Anionic metabolite changes after tamoxifen activation of FOXO1-ER in mouse C2C12 myoblasts

FOXO1 is a transcription factor that becomes active when insulin–Akt signalling is low and is thought to redirect muscle energy metabolism during starvation, partly by inducing pyruvate dehydrogenase kinase, which inactivates pyruvate dehydrogenase and so limits oxidation of pyruvate. C2C12 myoblasts expressing a FOXO1–estrogen receptor fusion were treated with tamoxifen for 24 h to activate it and were compared with vehicle-treated cells. Negatively charged metabolites were measured by capillary electrophoresis time-of-flight mass spectrometry.

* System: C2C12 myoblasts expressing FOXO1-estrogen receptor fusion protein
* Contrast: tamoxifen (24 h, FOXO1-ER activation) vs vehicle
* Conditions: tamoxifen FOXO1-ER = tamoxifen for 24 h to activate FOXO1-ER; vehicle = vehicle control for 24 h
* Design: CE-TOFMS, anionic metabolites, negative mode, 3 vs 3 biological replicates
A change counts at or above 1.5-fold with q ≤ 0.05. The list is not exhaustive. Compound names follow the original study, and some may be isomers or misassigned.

Of 41 compounds compared, 8 were higher and 2 lower in “tamoxifen FOXO1-ER” than in “vehicle”.

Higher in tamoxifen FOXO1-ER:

| compound | fold | same direction in | q |
| --- | --- | --- | --- |
| Fructose 1,6-bisphosphate | 7x | 3/3 | 0.007 |
| Dihydroxyacetone phosphate | 4x | 3/3 | 0.004 |
| Glucose 6-phosphate | 3x | 3/3 | 0.0008 |
| Ribulose 5-phosphate | 2x | 3/3 | 0.005 |
| Glycerol 3-phosphate | 2x | 3/3 | 7e-05 |
| Gluconic acid | 1.8x | 3/3 | 0.01 |
| Glucose 1-phosphate | 1.7x | 3/3 | 0.0009 |
| Malic acid | 1.6x | 3/3 | 0.01 |

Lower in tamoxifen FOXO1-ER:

| molecule | fold | same direction in | q |
| --- | --- | --- | --- |
| Pantothenic acid | 3x | 3/3 | 0.0008 |
| UDP-N-acetylglucosamine or UDP-N-acetylgalactosamine | 1.6x | 3/3 | 0.001 |

Sugar phosphates of upper glycolysis rise most: fructose 1,6-bisphosphate, dihydroxyacetone phosphate and glucose 6-phosphate, along with glucose 1-phosphate and glycerol 3-phosphate. Ribulose 5-phosphate of the pentose phosphate pathway also rises. This pattern is consistent with glucose intermediates building up when pyruvate oxidation is restrained. There was no tamoxifen-treated control lacking the fusion, so drug effects cannot be fully separated from FOXO1 activation.